# Fsip2, Fibrous sheath-interacting protein 2, Mus musculus

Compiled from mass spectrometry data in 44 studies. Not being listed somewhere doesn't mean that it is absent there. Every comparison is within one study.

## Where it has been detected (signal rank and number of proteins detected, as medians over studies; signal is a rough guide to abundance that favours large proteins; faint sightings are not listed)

activated T cells; #120 of 2300 (1 study)
cortical GFP-negative cells; #260 of 3900 (2 studies, 190 to 340)
RAW264.7 cells (Mus musculus with Streptococcus suis); #530 of 2800 (1 study)
rectus femoris muscle; #610 of 2700 (1 study)
sperm; #820 of 4600 (2 studies, 75 to 1600)
urine; #580 of 2000 (1 study)
testis; #900 of 4400 (7 studies, 100 to 2000)
osteoclasts; #1200 of 3400 (1 study)
round spermatids; #1900 of 6100 (2 studies, 1300 to 2400)
frontal cortex; #1700 of 4200 (1 study)
heart left ventricle; #1600 of 2900 (1 study)
muscle stem cells; #2700 of 6900 (1 study)
NIH-3T3 cells; #2800 of 6800 (1 study)
lung; #3200 of 8800 (2 studies, 2300 to 4100)
ovary; #3300 of 7900 (1 study)
embryonic fibroblasts; #3300 of 6400 (3 studies, 1900 to 4300)
embryonic stem cells; #3100 of 5400 (2 studies, 2900 to 3400)
right ventricle; #3000 of 4900 (1 study)
natural killer cells; #3100 of 4600 (1 study)
kidney; #4000 of 7400 (3 studies, 3400 to 4000)
spermatogonia; #4300 of 7300 (1 study)
adipose tissue; #4400 of 6500 (1 study)
lymph node T cells; #4800 of 7000 (1 study)

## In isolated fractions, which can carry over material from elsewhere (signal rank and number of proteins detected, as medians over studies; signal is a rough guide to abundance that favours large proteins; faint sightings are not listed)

striatum, synaptic membranes; #56 of 3000 (1 study)
prefrontal cortex, synaptic membranes; #80 of 3100 (1 study)
hippocampus, synaptic membranes; #86 of 2900 (1 study)
cerebellum, synaptic membranes; #100 of 3000 (1 study)
dermal microvascular endothelial cells, extracellular vesicles; #780 of 3300 (1 study)

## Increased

wild-type Citrobacter rodentium infection vs uninfected, in intestinal epithelial cells isolated from the colon of mice: 2.5-fold (n=2)
liver-specific Lonp1 knockout vs wild type, in liver of mice: 2.7-fold (n=3)
round spermatids vs late diplotene spermatocytes, in sorted male germ cells from mouse testis: 2-fold (n=3)

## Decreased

CYLD-deficient vs wild-type, day 4 of reprogramming, in mouse embryonic fibroblasts and early iPSC colonies during reprogramming with Yamanaka factors: 1.6-fold (n=3)
Tmem232 knockout vs wild type, in sperm from the cauda epididymis of 8-week-old male mice: 2.7-fold (n=3)
human aromatase overexpression (AROM+) vs wild type, in testis of 11-month-old male mice: 5.8-fold (n=3)
Mov10l1 conditional knockout vs littermate control, in testes of adult mice: 5.7-fold (n=5)
NHWD870 (4 mg/kg, 3 weeks) vs untreated, in testis of six-week-old male C57 mice: 1.5-fold (n=3)

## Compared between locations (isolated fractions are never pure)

GFP-positive interneurons vs GFP-negative cells, both from sham mice, in Mus musculus: 1.7-fold lower (n=6)
kidney vs brain, in Mus musculus: 1.7-fold lower (n=2)
nucleus vs whole cell input, in mouse neural stem cells: 3-fold lower (n=4)